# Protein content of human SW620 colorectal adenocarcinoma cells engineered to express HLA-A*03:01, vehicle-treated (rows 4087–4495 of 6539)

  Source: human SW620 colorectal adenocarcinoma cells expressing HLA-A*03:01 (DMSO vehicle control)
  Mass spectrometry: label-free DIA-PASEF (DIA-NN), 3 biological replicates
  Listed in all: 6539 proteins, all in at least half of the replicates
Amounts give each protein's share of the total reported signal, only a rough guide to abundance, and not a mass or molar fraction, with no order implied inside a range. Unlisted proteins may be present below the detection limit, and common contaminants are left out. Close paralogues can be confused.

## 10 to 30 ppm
  Arf-GAP with coiled-coil, ANK repeat and PH domain-containing protein 2 (ACAP2) [Q15057]
  Acyl-CoA-binding domain-containing protein 5 (ACBD5) [Q5T8D3]
  Acetyl-coenzyme A synthetase, cytoplasmic (ACSS2) [Q9NR19]
  Beta-centractin (ACTR1B) [P42025]
  ADP-dependent glucokinase (ADPGK) [Q9BRR6]
  1-acyl-sn-glycerol-3-phosphate acyltransferase gamma (AGPAT3) [Q9NRZ7]
  Type-1 angiotensin II receptor-associated protein (AGTRAP) [Q6RW13]
  Allograft inflammatory factor 1-like (AIF1L) [Q9BQI0]
  Androgen-induced gene 1 protein (AIG1) [Q9NVV5]
  LIM domain-containing protein ajuba (AJUBA) [Q96IF1]
  A-kinase anchor protein 10, mitochondrial (AKAP10) [O43572]
  RAC-beta serine/threonine-protein kinase (AKT2) [P31751]
  Mitochondrial 10-formyltetrahydrofolate dehydrogenase (ALDH1L2) [Q3SY69]
  Alpha-1,3/1,6-mannosyltransferase ALG2 (ALG2) [Q9H553]
  Alpha-1,2-mannosyltransferase ALG9 (ALG9) [Q9H6U8]
  Anaphase-promoting complex subunit 10 (ANAPC10) [Q9UM13]
  Anaphase-promoting complex subunit 4 (ANAPC4) [Q9UJX5]
  Ankyrin repeat and KH domain-containing protein 1 (ANKHD1) [Q8IWZ3]
  Anoctamin-1 (ANO1) [Q5XXA6]
  AP-1 complex subunit sigma-3 (AP1S3) [Q96PC3]
  Amyloid-beta precursor protein (APP) [P05067]
  Rho GTPase-activating protein 27 (ARHGAP27) [Q6ZUM4]
  Armadillo-like helical domain-containing protein 3 (ARMH3) [Q5T2E6]
  cAMP-regulated phosphoprotein 19 (ARPP19) [P56211]
  Activating transcription factor 7-interacting protein 1 (ATF7IP) [Q6VMQ6]
  Autophagy protein 5 (ATG5) [Q9H1Y0]
  Calcium-transporting ATPase type 2C member 1 (ATP2C1) [P98194]
  Renin receptor (ATP6AP2) [O75787]
  V-type proton ATPase 116 kDa subunit a 2 (ATP6V0A2) [Q9Y487]
  Ataxin-7-like protein 3B (ATXN7L3B) [Q96GX2]
  Methylglutaconyl-CoA hydratase, mitochondrial (AUH) [Q13825]
  Galactosylgalactosylxylosylprotein 3-beta-glucuronosyltransferase 3 (B3GAT3) [O94766]
  BAR/IMD domain-containing adapter protein 2-like 1 (BAIAP2L1) [Q9UHR4]
  Basal cell adhesion molecule (BCAM) [P50895]
  Bcl-2-like protein 13 (BCL2L13) [Q9BXK5]
  Beclin-1 (BECN1) [Q14457]
  BH3-interacting domain death agonist (BID) [P55957]
  BolA-like protein 3 (BOLA3) [Q53S33]
  Bromodomain-containing protein 3 (BRD3) [Q15059]
  Breast cancer metastasis-suppressor 1 (BRMS1) [Q9HCU9]
  Glycoprotein-N-acetylgalactosamine 3-beta-galactosyltransferase 1 (C1GALT1) [Q9NS00]
  Uncharacterized protein C1orf122 (C1orf122) [Q6ZSJ8]
  Uncharacterized protein C1orf198 (C1orf198) [Q9H425]
  UPF0598 protein C8orf82 (C8orf82) [Q6P1X6]
  Calcium-binding protein 39-like (CAB39L) [Q9H9S4]
  Calcium-dependent secretion activator 2 (CADPS2) [Q86UW7]
  Calcium/calmodulin-dependent protein kinase kinase 2 (CAMKK2) [Q96RR4]
  Soluble calcium-activated nucleotidase 1 (CANT1) [Q8WVQ1]
  Adenylyl cyclase-associated protein 2 (CAP2) [P40123]
  Calpain-7 (CAPN7) [Q9Y6W3]
  Capping protein, Arp2/3 and myosin-I linker protein 2 (CARMIL2) [Q6F5E8]
  Caspase-2 (CASP2) [P42575]
  Caspase-8 (CASP8) [Q14790]
  Coiled-coil domain-containing protein 127 (CCDC127) [Q96BQ5]
  Coiled-coil domain-containing protein 50 (CCDC50) [Q8IVM0]
  Cyclin-H (CCNH) [P51946]
  Cyclin-dependent kinase 8 (CDK8) [P49336]
  Centromere protein F (CENPF) [P49454]
  Centromere protein S (CENPS) [Q8N2Z9]
  Chromatin assembly factor 1 subunit A (CHAF1A) [Q13111]
  MICOS complex subunit MIC25 (CHCHD6) [Q9BRQ6]
  Chromodomain-helicase-DNA-binding protein 7 (CHD7) [Q9P2D1]
  Rab proteins geranylgeranyltransferase component A 1 (CHM) [P24386]
  Charged multivesicular body protein 6 (CHMP6) [Q96FZ7]
  Cytosolic iron-sulfur assembly component 2A (CIAO2A) [Q9H5X1]
  Citron Rho-interacting kinase (CIT) [O14578]
  CLK4-associating serine/arginine rich protein (CLASRP) [Q8N2M8]
  H(+)/Cl(-) exchange transporter 7 (CLCN7) [P51798]
  CCR4-NOT transcription complex subunit 6 (CNOT6) [Q9ULM6]
  CCR4-NOT transcription complex subunit 9 (CNOT9) [Q92600]
  Protein canopy homolog 3 (CNPY3) [Q9BT09]
  Protein canopy homolog 4 (CNPY4) [Q8N129]
  Conserved oligomeric Golgi complex subunit 5 (COG5) [Q9UP83]
  Catechol O-methyltransferase domain-containing protein 1 (COMTD1) [Q86VU5]
  2-methoxy-6-polyprenyl-1,4-benzoquinol methylase, mitochondrial (COQ5) [Q5HYK3]
  Atypical kinase COQ8A, mitochondrial (COQ8A) [Q8NI60]
  Cartilage-associated protein (CRTAP) [O75718]
  Quinone oxidoreductase-like protein 1 (CRYZL1) [O95825]
  Cleavage stimulation factor subunit 2 tau variant (CSTF2T) [Q9H0L4]
  Cytoplasmic tRNA 2-thiolation protein 1 (CTU1) [Q7Z7A3]
  CUE domain-containing protein 2 (CUEDC2) [Q9H467]
  Copper homeostasis protein cutC homolog (CUTC) [Q9NTM9]
  Cytochrome b-245 light chain (CYBA) [P13498]
  Cytochrome P450 2S1 (CYP2S1) [Q96SQ9]
  Death-associated protein 1 (DAP) [P51397]
  DET1- and DDB1-associated protein 1 (DDA1) [Q9BW61]
  Probable ATP-dependent RNA helicase DDX59 (DDX59) [Q5T1V6]
  Differentially expressed in FDCP 6 homolog (DEF6) [Q9H4E7]
  DEP domain-containing protein 7 (DEPDC7) [Q96QD5]
  Derlin-2 (DERL2) [Q9GZP9]
  DNA fragmentation factor subunit beta (DFFB) [O76075]
  Microprocessor complex subunit DGCR8 (DGCR8) [Q8WYQ5]
  Deoxyguanosine kinase, mitochondrial (DGUOK) [Q16854]
  Dehydrogenase/reductase SDR family member 1 (DHRS1) [Q96LJ7]
  Disks large-associated protein 4 (DLGAP4) [Q9Y2H0]
  DnaJ homolog subfamily C member 1 (DNAJC1) [Q96KC8]
  Protein DPCD (DPCD) [Q9BVM2]
  Dual specificity protein phosphatase 12 (DUSP12) [Q9UNI6]
  Dynein light chain Tctex-type 3 (DYNLT3) [P51808]
  Endothelin-converting enzyme 1 (ECE1) [P42892]
  Evolutionarily conserved signaling intermediate in Toll pathway, mitochondrial (ECSIT) [Q9BQ95]
  Elongation factor-like GTPase 1 (EFL1) [Q7Z2Z2]
  EH domain-binding protein 1 (EHBP1) [Q8NDI1]
  Peroxisomal bifunctional enzyme (EHHADH) [Q08426]
  Elongator complex protein 2 (ELP2) [Q6IA86]
  Echinoderm microtubule-associated protein-like 2 (EML2) [O95834]
  Endonuclease domain-containing 1 protein (ENDOD1) [O94919]
  Bis(5'-adenosyl)-triphosphatase ENPP4 (ENPP4) [Q9Y6X5]
  E1A-binding protein p400 (EP400) [Q96L91]
  Epsin-1 (EPN1) [Q9Y6I3]
  DNA excision repair protein ERCC-5 (ERCC5) [P28715]
  Exocyst complex component 8 (EXOC8) [Q8IYI6]
  Exostosin-like 2 (EXTL2) [Q9UBQ6]
  Fas apoptotic inhibitory molecule 1 (FAIM) [Q9NVQ4]
  Serine protease FAM111B (FAM111B) [Q6SJ93]
  Protein FAM114A2 (FAM114A2) [Q9NRY5]
  FERM, ARHGEF and pleckstrin domain-containing protein 1 (FARP1) [Q9Y4F1]
  Fermitin family homolog 2 (FERMT2) [Q96AC1]
  Four and a half LIM domains protein 2 (FHL2) [Q14192]
  Polyphosphoinositide phosphatase (FIG4) [Q92562]
  Formin-like protein 2 (FMNL2) [Q96PY5]
  Fragile X messenger ribonucleoprotein 1 (FMR1) [Q06787]
  Protein farnesyltransferase/geranylgeranyltransferase type-1 subunit alpha (FNTA) [P49354]
  Forkhead box protein P1 (FOXP1) [Q9H334]
  Tyrosine-protein kinase FRK (FRK) [P42685]
  Gigaxonin (GAN) [Q9H2C0]
  Ganglioside-induced differentiation-associated protein 1 (GDAP1) [Q8TB36]
  Gem-associated protein 8 (GEMIN8) [Q9NWZ8]
  DNA replication complex GINS protein PSF3 (GINS3) [Q9BRX5]
  Gap junction beta-1 protein (GJB1) [P08034]
  Glycolipid transfer protein (GLTP) [Q9NZD2]
  Guanine nucleotide-binding protein G(i) subunit alpha-1 (GNAI1) [P63096]
  Golgin subfamily B member 1 (GOLGB1) [Q14789]
  GPALPP motifs-containing protein 1 (GPALPP1) [Q8IXQ4]
  G patch domain-containing protein 11 (GPATCH11) [Q8N954]
  Golgi pH regulator A (GPR89A/GPR89B) [B7ZAQ6]
  General transcription factor IIH subunit 1 (GTF2H1) [P32780]
  5-taurinomethyluridine-[tRNA] synthase subunit GTPB3, mitochondrial (GTPBP3) [Q969Y2]
  Histone H2A type 1-B/E (H2AC4/H2AC25) [P04908]
  HAUS augmin-like complex subunit 5 (HAUS5) [O94927]
  HAUS augmin-like complex subunit 6 (HAUS6) [Q7Z4H7]
  Hepatoma-derived growth factor-related protein 3 (HDGFL3) [Q9Y3E1]
  Haloacid dehalogenase-like hydrolase domain-containing protein 3 (HDHD3) [Q9BSH5]
  Probable E3 ubiquitin-protein ligase HERC4 (HERC4) [Q5GLZ8]
  Protein HIRA (HIRA) [P54198]
  Homeobox-containing protein 1 (HMBOX1) [Q6NT76]
  Abasic site processing protein HMCES (HMCES) [Q96FZ2]
  BLOC-2 complex member HPS3 (HPS3) [Q969F9]
  HCLS1-binding protein 3 (HS1BP3) [Q53T59]
  Heparan sulfate 2-O-sulfotransferase 1 (HS2ST1) [Q7LGA3]
  (3R)-3-hydroxyacyl-CoA dehydrogenase (HSD17B8) [Q92506]
  Heat shock factor protein 1 (HSF1) [Q00613]
  Putative heat shock protein HSP 90-alpha A4 (HSP90AA4P) [Q58FG1]
  Isoamyl acetate-hydrolyzing esterase 1 homolog (IAH1) [Q2TAA2]
  Intercellular adhesion molecule 2 (ICAM2) [P13598]
  Intraflagellar transport protein 52 homolog (IFT52) [Q9Y366]
  INO80 complex subunit C (INO80C) [Q6PI98]
  Integrator complex subunit 5 (INTS5) [Q6P9B9]
  Integrator complex subunit 8 (INTS8) [Q75QN2]
  Iron-responsive element-binding protein 2 (IREB2) [P48200]
  Probable E3 ubiquitin-protein ligase IRF2BPL (IRF2BPL) [Q9H1B7]
  Iron-sulfur cluster assembly 2 homolog, mitochondrial (ISCA2) [Q86U28]
  Iron-sulfur cluster assembly enzyme ISCU (ISCU) [Q9H1K1]
  T-cell immunomodulatory protein (ITFG1) [Q8TB96]
  Integrin alpha-2 (ITGA2) [P17301]
  Transcription factor JunB (JUNB) [P17275]
  Histone acetyltransferase KAT7 (KAT7) [O95251]
  Katanin p60 ATPase-containing subunit A1 (KATNA1) [O75449]
  Uncharacterized protein KIAA0930 (KIAA0930) [Q6ICG6]
  Uncharacterized protein KIAA1671 (KIAA1671) [Q9BY89]
  Uncharacterized protein KIAA2013 (KIAA2013) [Q8IYS2]
  Kinesin-like protein KIF20A (KIF20A) [O95235]
  Kinesin light chain 2 (KLC2) [Q9H0B6]
  Kelch domain-containing protein 4 (KLHDC4) [Q8TBB5]
  Histone-lysine N-methyltransferase 2A (KMT2A) [Q03164]
  Leukocyte receptor cluster member 1 (LENG1) [Q96BZ8]
  Phospholysine phosphohistidine inorganic pyrophosphate phosphatase (LHPP) [Q9H008]
  LYR motif-containing protein 2 (LYRM2) [Q9NU23]
  Melanoma-associated antigen D1 (MAGED1) [Q9Y5V3]
  Mucosa-associated lymphoid tissue lymphoma translocation protein 1 (MALT1) [Q9UDY8]
  Microtubule-associated protein 1B (MAP1B) [P46821]
  MAP7 domain-containing protein 1 (MAP7D1) [Q3KQU3]
  MAP7 domain-containing protein 3 (MAP7D3) [Q8IWC1]
  Methyl-CpG-binding domain protein 2 (MBD2) [Q9UBB5]
  Methylcrotonoyl-CoA carboxylase subunit alpha, mitochondrial (MCCC1) [Q96RQ3]
  Methyl-CpG-binding protein 2 (MECP2) [P51608]
  Mediator of RNA polymerase II transcription subunit 12 (MED12) [Q93074]
  Mediator of RNA polymerase II transcription subunit 14 (MED14) [O60244]
  Mediator of RNA polymerase II transcription subunit 15 (MED15) [Q96RN5]
  Mediator of RNA polymerase II transcription subunit 20 (MED20) [Q9H944]
  Mediator of RNA polymerase II transcription subunit 24 (MED24) [O75448]
  Mediator of RNA polymerase II transcription subunit 6 (MED6) [O75586]
  Mediator of RNA polymerase II transcription subunit 8 (MED8) [Q96G25]
  Menin (MEN1) [O00255]
  tRNA N(3)-cytidine methyltransferase METTL2B (METTL2B) [Q6P1Q9]
  RNA-binding protein MEX3A (MEX3A) [A1L020]
  Major facilitator superfamily domain-containing protein 10 (MFSD10) [Q14728]
  Alpha-1,6-mannosylglycoprotein 6-beta-N-acetylglucosaminyltransferase A (MGAT5) [Q09328]
  Melanoma inhibitory activity protein 2 (MIA2) [Q96PC5]
  E3 ubiquitin-protein ligase MIB1 (MIB1) [Q86YT6]
  GATOR2 complex protein MIOS (MIOS) [Q9NXC5]
  Mis18-binding protein 1 (MIS18BP1) [Q6P0N0]
  Muskelin (MKLN1) [Q9UL63]
  Malonyl-CoA decarboxylase, mitochondrial (MLYCD) [O95822]
  MORC family CW-type zinc finger protein 3 (MORC3) [Q14149]
  Mitochondrial pyruvate carrier 1 (MPC1) [Q9Y5U8]
  Myosin phosphatase Rho-interacting protein (MPRIP) [Q6WCQ1]
  Large ribosomal subunit protein bL35m (MRPL35) [Q9NZE8]
  Metastasis-associated protein MTA3 (MTA3) [Q9BTC8]
  Phosphatidylinositol-3,5-bisphosphate 3-phosphatase MTMR6 (MTMR6) [Q9Y217]
  N-alpha-acetyltransferase 20 (NAA20) [P61599]
  SOSS complex subunit B2 (NABP1) [Q96AH0]
  H/ACA ribonucleoprotein complex non-core subunit NAF1 (NAF1) [Q96HR8]
  Condensin-2 complex subunit D3 (NCAPD3) [P42695]
  Condensin-2 complex subunit G2 (NCAPG2) [Q86XI2]
  Nuclear distribution protein nudE homolog 1 (NDE1) [Q9NXR1]
  NEDD4 family-interacting protein 1 (NDFIP1) [Q9BT67]
  NEDD4 family-interacting protein 2 (NDFIP2) [Q9NV92]
  NADH dehydrogenase [ubiquinone] 1 alpha subcomplex subunit 3 (NDUFA3) [O95167]
  Complex I intermediate-associated protein 30, mitochondrial (NDUFAF1) [Q9Y375]
  Adaptin ear-binding coat-associated protein 1 (NECAP1) [Q8NC96]
  Nectin-2 (NECTIN2) [Q92692]
  E3 ubiquitin-protein ligase NEDD4 (NEDD4) [P46934]
  Sialidase-1 (NEU1) [Q99519]
  Nuclear factor 1 X-type (NFIX) [Q14938]
  Nuclear factor NF-kappa-B p105 subunit (NFKB1) [P19838]
  Peptide-N(4)-(N-acetyl-beta-glucosaminyl)asparagine amidase (NGLY1) [Q96IV0]
  NLR family member X1 (NLRX1) [Q86UT6]
  Nucleoside diphosphate kinase homolog 7 (NME7) [Q9Y5B8]
  NmrA-like family domain-containing protein 1 (NMRAL1) [Q9HBL8]
  Nucleolar MIF4G domain-containing protein 1 (NOM1) [Q5C9Z4]
  Nuclear receptor 2C2-associated protein (NR2C2AP) [Q86WQ0]
  Nuclear receptor-binding factor 2 (NRBF2) [Q96F24]
  Non-structural maintenance of chromosomes element 1 homolog (NSMCE1) [Q8WV22]
  tRNA (cytosine(72)-C(5))-methyltransferase NSUN6 (NSUN6) [Q8TEA1]
  Endonuclease III-like protein 1 (NTHL1) [P78549]
  Nucleotide triphosphate diphosphatase NUDT15 (NUDT15) [Q9NV35]
  ADP-ribose pyrophosphatase, mitochondrial (NUDT9) [Q9BW91]
  Inositol polyphosphate 5-phosphatase OCRL (OCRL) [Q01968]
  ORM1-like protein 1 (ORMDL1) [Q9P0S3]
  Peptidyl-glycine alpha-amidating monooxygenase (PAM) [P19021]
  PAN2-PAN3 deadenylation complex catalytic subunit PAN2 (PAN2) [Q504Q3]
  Pre-B-cell leukemia transcription factor 2 (PBX2) [P40425]
  Pericentriolar material 1 protein (PCM1) [Q15154]
  Prenylcysteine oxidase 1-like (PCYOX1L) [Q8NBM8]
  Programmed cell death protein 2 (PDCD2) [Q16342]
  Phosducin-like protein (PDCL) [Q13371]
  [Pyruvate dehydrogenase (acetyl-transferring)] kinase isozyme 1, mitochondrial (PDK1) [Q15118]
  3-phosphoinositide-dependent protein kinase 1 (PDPK1) [O15530]
  Prefoldin subunit 5 (PFDN5) [Q99471]
  Geranylgeranyl transferase type-1 subunit beta (PGGT1B) [P53609]
  Phosphoglucomutase-like protein 5 (PGM5) [Q15124]
  PHD finger protein 3 (PHF3) [Q92576]
  Phosphorylase b kinase regulatory subunit beta (PHKB) [Q93100]
  14 kDa phosphohistidine phosphatase (PHPT1) [Q9NRX4]
  E3 SUMO-protein ligase PIAS1 (PIAS1) [O75925]
  Phosphatidylinositol 3-kinase regulatory subunit beta (PIK3R2) [O00459]
  Phosphoinositide 3-kinase regulatory subunit 4 (PIK3R4) [Q99570]
  Serine/threonine-protein kinase N2 (PKN2) [Q16513]
  Plakophilin-4 (PKP4) [Q99569]
  Lysosomal phospholipase A and acyltransferase (PLA2G15) [Q8NCC3]
  Pleckstrin homology domain-containing family A member 7 (PLEKHA7) [Q6IQ23]
  Plasminogen receptor (KT) (PLGRKT) [Q9HBL7]
  Arginine/serine-rich protein PNISR (PNISR) [Q8TF01]
  DNA polymerase beta (POLB) [P06746]
  DNA-directed RNA polymerase II subunit RPB11-a (POLR2J) [P52435]
  DNA-directed RNA polymerase III subunit RPC7 (POLR3G) [O15318]
  POU domain, class 2, transcription factor 1 (POU2F1) [P14859]
  RING-type E3 ubiquitin-protein ligase PPIL2 (PPIL2) [Q13356]
  Inositol hexakisphosphate and diphosphoinositol-pentakisphosphate kinase 2 (PPIP5K2) [O43314]
  Protoporphyrinogen oxidase (PPOX) [P50336]
  Serine/threonine-protein phosphatase 4 regulatory subunit 1 (PPP4R1) [Q8TF05]
  Serine/threonine-protein phosphatase 4 regulatory subunit 3B (PPP4R3B) [Q5MIZ7]
  Protein regulator of cytokinesis 1 (PRC1) [O43663]
  Prolyl endopeptidase-like (PREPL) [Q4J6C6]
  Mitochondrial ribonuclease P catalytic subunit (PRORP) [O15091]
  Protein PRRC2B (PRRC2B) [Q5JSZ5]
  Peroxiredoxin-like 2A (PRXL2A) [Q9BRX8]
  Receptor-type tyrosine-protein phosphatase alpha (PTPRA) [P18433]
  Ras-related protein Rab-17 (RAB17) [Q9H0T7]
  Ras-related protein Rab-27A (RAB27A) [P51159]
  Rac GTPase-activating protein 1 (RACGAP1) [Q9H0H5]
  E3 ubiquitin-protein ligase RBBP6 (RBBP6) [Q7Z6E9]
  RNA-binding protein 47 (RBM47) [A0AV96]
  Rho-related GTP-binding protein RhoB (RHOB) [P62745]
  E3 ubiquitin-protein ligase RING1 (RING1) [Q06587]
  RAD50-interacting protein 1 (RINT1) [Q6NUQ1]
  Ribosomal oxygenase 1 (RIOX1) [Q9H6W3]
  Ribonuclease T2 (RNASET2) [O00584]
  E3 ubiquitin-protein ligase RNF113A (RNF113A) [O15541]
  E3 ubiquitin-protein ligase RNF14 (RNF14) [Q9UBS8]
  E3 ubiquitin-protein ligase RNF213 (RNF213) [Q63HN8]
  RNA polymerase II-associated protein 1 (RPAP1) [Q9BWH6]
  Ribonuclease P protein subunit p25-like protein (RPP25L) [Q8N5L8]
  Ribosomal protein S6 kinase alpha-4 (RPS6KA4) [O75676]
  Ribosomal protein S6 kinase beta-2 (RPS6KB2) [Q9UBS0]
  Ras-related GTP-binding protein A (RRAGA) [Q7L523]
  Lysine-specific demethylase 9 (RSBN1) [Q5VWQ0]
  Lysine-specific demethylase RSBN1L (RSBN1L) [Q6PCB5]
  RING finger and SPRY domain-containing protein 1 (RSPRY1) [Q96DX4]
  RUN and FYVE domain-containing protein 1 (RUFY1) [Q96T51]
  RUS family member 1 (RUSF1) [Q96GQ5]
  RWD domain-containing protein 4 (RWDD4) [Q6NW29]
  Retinoic acid receptor RXR-alpha (RXRA) [P19793]
  Sacsin (SACS) [Q9NZJ4]
  Histone deacetylase complex subunit SAP130 (SAP130) [Q9H0E3]
  Sec1 family domain-containing protein 2 (SCFD2) [Q8WU76]
  Secernin-2 (SCRN2) [Q96FV2]
  Signal peptidase complex catalytic subunit SEC11C (SEC11C) [Q9BY50]
  Histone-lysine N-methyltransferase SETD1A (SETD1A) [O15047]
  Histone-lysine N-methyltransferase SETD2 (SETD2) [Q9BYW2]
  Histone-lysine N-methyltransferase SETD7 (SETD7) [Q8WTS6]
  Sideroflexin-2 (SFXN2) [Q96NB2]
  SAGA-associated factor 29 (SGF29) [Q96ES7]
  SH3 domain-binding glutamic acid-rich-like protein 2 (SH3BGRL2) [Q9UJC5]
  SH3 domain-binding protein 4 (SH3BP4) [Q9P0V3]
  S-phase kinase-associated protein 2 (SKP2) [Q13309]
  Histone RNA hairpin-binding protein (SLBP) [Q14493]
  Solute carrier family 12 member 4 (SLC12A4) [Q9UP95]
  Solute carrier family 35 member F6 (SLC35F6) [Q8N357]
  Zinc transporter ZIP1 (SLC39A1) [Q9NY26]
  Zinc transporter SLC39A7 (SLC39A7) [Q92504]
  Choline transporter-like protein 1 (SLC44A1) [Q8WWI5]
  Sarcolemmal membrane-associated protein (SLMAP) [Q14BN4]
  SWI/SNF-related matrix-associated actin-dependent regulator of chromatin subfamily A member 1 (SMARCA1) [P28370]
  Structural maintenance of chromosomes protein 5 (SMC5) [Q8IY18]
  Structural maintenance of chromosomes protein 6 (SMC6) [Q96SB8]
  Sorting nexin-14 (SNX14) [Q9Y5W7]
  Sorting nexin-15 (SNX15) [Q9NRS6]
  Sorbin and SH3 domain-containing protein 2 (SORBS2) [O94875]
  Sortilin (SORT1) [Q99523]
  Kinetochore protein Spc25 (SPC25) [Q9HBM1]
  Msx2-interacting protein (SPEN) [Q96T58]
  SPRY domain-containing protein 7 (SPRYD7) [Q5W111]
  Protein SPT2 homolog (SPTY2D1) [Q68D10]
  S1 RNA-binding domain-containing protein 1 (SRBD1) [Q8N5C6]
  Serum response factor-binding protein 1 (SRFBP1) [Q8NEF9]
  SLIT-ROBO Rho GTPase-activating protein 2 (SRGAP2) [O75044]
  AMSH-like protease (STAMBPL1) [Q96FJ0]
  STARD3 N-terminal-like protein (STARD3NL) [O95772]
  Signal transducer and activator of transcription 2 (STAT2) [P52630]
  Signal transducer and activator of transcription 5B (STAT5B) [P51692]
  Serine/threonine-protein kinase 10 (STK10) [O94804]
  Serine/threonine-protein kinase 3 (STK3) [Q13188]
  Serine/threonine-protein kinase 32C (STK32C) [Q86UX6]
  Syntaxin-6 (STX6) [O43752]
  Sin3 histone deacetylase corepressor complex component SDS3 (SUDS3) [Q9H7L9]
  Synaptophysin (SYP) [P08247]
  Transport and Golgi organization protein 6 homolog (TANGO6) [Q9C0B7]
  Serine/threonine-protein kinase TAO1 (TAOK1) [Q7L7X3]
  Tapasin (TAPBP) [O15533]
  tRNA (guanosine(18)-2'-O)-methyltransferase TARBP1 (TARBP1) [Q13395]
  Tubulin-specific chaperone C (TBCC) [Q15814]
  Calcineurin B homologous protein 3 (TESC) [Q96BS2]
  Testis-expressed protein 30 (TEX30) [Q5JUR7]
  52 kDa repressor of the inhibitor of the protein kinase (THAP12) [O43422]
  Acyl-coenzyme A thioesterase THEM4 (THEM4) [Q5T1C6]
  Mitochondrial import inner membrane translocase subunit Tim21 (TIMM21) [Q9BVV7]
  Bax inhibitor 1 (TMBIM6) [P55061]
  Transmembrane protein 201 (TMEM201) [Q5SNT2]
  Transmembrane protein 223 (TMEM223) [A0PJW6]
  Transmembrane protein 87B (TMEM87B) [Q96K49]
  Thioredoxin-related transmembrane protein 4 (TMX4) [Q9H1E5]
  Activated CDC42 kinase 1 (TNK2) [Q07912]
  Mitochondrial import receptor subunit TOM22 homolog (TOMM22) [Q9NS69]
  Tonsoku-like protein (TONSL) [Q96HA7]
  Transcription intermediary factor 1-alpha (TRIM24) [O15164]
  E3 ubiquitin-protein ligase TRIM32 (TRIM32) [Q13049]
  E3 ubiquitin-protein ligase TRIM56 (TRIM56) [Q9BRZ2]
  Triple functional domain protein (TRIO) [O75962]
  Activating signal cointegrator 1 (TRIP4) [Q15650]
  Short transient receptor potential channel 4-associated protein (TRPC4AP) [Q8TEL6]
  tRNA-splicing endonuclease subunit Sen34 (TSEN34) [Q9BSV6]
  Tetratricopeptide repeat protein 19, mitochondrial (TTC19) [Q6DKK2]
  TELO2-interacting protein 2 (TTI2) [Q6NXR4]
  Dual specificity protein kinase TTK (TTK) [P33981]
  Gamma-tubulin complex component 4 (TUBGCP4) [Q9UGJ1]
  Uridine-cytidine kinase-like 1 (UCKL1) [Q9NWZ5]
  Ubiquitin-conjugating enzyme E2 variant 3 (UEVLD) [Q8IX04]
  BRCA1-A complex subunit RAP80 (UIMC1) [Q96RL1]
  UL16-binding protein 3 (ULBP3) [Q9BZM4]
  Ubiquitin-related modifier 1 (URM1) [Q9BTM9]
  Ubiquitin carboxyl-terminal hydrolase 28 (USP28) [Q96RU2]
  rRNA-processing protein UTP23 homolog (UTP23) [Q9BRU9]
  Spermatogenesis-defective protein 39 homolog (VIPAS39) [Q9H9C1]
  Vam6/Vps39-like protein (VPS39) [Q96JC1]
  Vacuolar protein sorting-associated protein 53 homolog (VPS53) [Q5VIR6]
  Serine/threonine-protein kinase VRK2 (VRK2) [Q86Y07]
  Vesicle transport through interaction with t-SNAREs homolog 1A (VTI1A) [Q96AJ9]
  WASH complex subunit 3 (WASHC3) [Q9Y3C0]
  WD repeat and coiled-coil-containing protein (WDCP) [Q9H6R7]
  WD repeat domain phosphoinositide-interacting protein 3 (WDR45B) [Q5MNZ6]
  Integrator complex assembly factor WDR73 (WDR73) [Q6P4I2]
  WD and tetratricopeptide repeats protein 1 (WDTC1) [Q8N5D0]
  Protein Wiz (WIZ) [O95785]
  Telomerase Cajal body protein 1 (WRAP53) [Q9BUR4]
  Exportin-6 (XPO6) [Q96QU8]
  Protein YIF1A (YIF1A) [O95070]
  Zinc finger CCCH domain-containing protein 4 (ZC3H4) [Q9UPT8]
  Zinc finger CCCH domain-containing protein 7B (ZC3H7B) [Q9UGR2]
  Zinc finger CCCH domain-containing protein 8 (ZC3H8) [Q8N5P1]
  Palmitoyltransferase ZDHHC20 (ZDHHC20) [Q5W0Z9]
  Zinc finger C3H1 domain-containing protein (ZFC3H1) [O60293]
  Zinc finger MIZ domain-containing protein 1 (ZMIZ1) [Q9ULJ6]
  Zinc finger protein 148 (ZNF148) [Q9UQR1]
  Zinc finger protein 195 (ZNF195) [O14628]
  Zinc finger protein 830 (ZNF830) [Q96NB3]
  NFX1-type zinc finger-containing protein 1 (ZNFX1) [Q9P2E3]
  Zinc-regulated GTPase metalloprotein activator 1B (ZNG1B/ZNG1A) [Q8IUF1]